Title: Canopy b (CNPYb), Drosophila melanogaster

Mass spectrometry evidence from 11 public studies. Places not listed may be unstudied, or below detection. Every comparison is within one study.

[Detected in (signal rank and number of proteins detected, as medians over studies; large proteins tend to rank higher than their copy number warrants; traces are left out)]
- S2 cells	no. 380 of 1400 (1 study)
- S2 cells (Drosophila melanogaster with Cricket paralysis virus)	no. 400 of 1400 (1 study)
- prepupa	no. 1600 of 6900 (1 study)
- head	no. 2200 of 5300 (3 studies, 2100 to 2300)
- larva	no. 2300 of 5100 (2 studies, 2200 to 2300)
- testis	no. 2900 of 5700 (1 study)

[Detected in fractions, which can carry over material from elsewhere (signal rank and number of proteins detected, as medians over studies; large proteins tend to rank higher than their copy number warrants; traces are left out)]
- L2-4 cells, soluble nuclear extract	no. 300 of 3800 (1 study)
- L2-4 cells, chromatin	no. 400 of 3400 (1 study)
- L2-4 cells, membranes	no. 720 of 3900 (1 study)
- L2-4 cells, final pellet	no. 720 of 3300 (1 study)
- S2 cells, lipid droplets	no. 920 of 4100 (1 study)
- L2-4 cells, cytoplasm	no. 980 of 3300 (1 study)

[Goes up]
- salm knockdown vs wild type [indirect flight muscles of adult Drosophila melanogaster]: 1.8x (n=2)

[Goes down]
- P. entomophila infection (16 h) vs uninfected [dissected guts of adult female Drosophila melanogaster]: 1.7x (n=5)

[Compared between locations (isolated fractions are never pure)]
- jump muscle vs flight muscle [Drosophila melanogaster]: 1.9x higher (n=2)